Title: TCA cycle metabolites in gastrocnemius muscle of control mice with floxed insulin receptor alleles on chow

Gastrocnemius muscle was taken from mice carrying loxP-flanked insulin receptor alleles but no Cre recombinase, so their receptors are intact. These mice serve as controls for muscle-specific insulin receptor knockouts. The mice ate standard chow, and a targeted GC-MS panel measured lactate, glutamate and the organic acids of the tricarboxylic acid cycle.

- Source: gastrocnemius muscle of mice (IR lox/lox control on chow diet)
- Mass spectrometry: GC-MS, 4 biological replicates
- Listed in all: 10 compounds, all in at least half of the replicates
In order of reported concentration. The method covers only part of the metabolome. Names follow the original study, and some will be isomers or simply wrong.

rank	metabolite
1	Lactic acid
2	Glutamic acid
3	Fumaric acid
4	Malic acid
5	Citric acid
6	Succinic acid
7	Isocitric acid
8	Oxaloacetic acid
9	2-Oxoglutaric acid
10	cis-Aconitic acid

Lactic acid far exceeds every other compound measured. Muscle lactate climbs quickly once blood flow stops, so its level depends partly on how fast the tissue was frozen. Among the cycle intermediates, fumarate and malate are the most plentiful and 2-oxoglutarate and cis-aconitate the scarcest, and oxaloacetate is chemically unstable, so its value should be read with caution.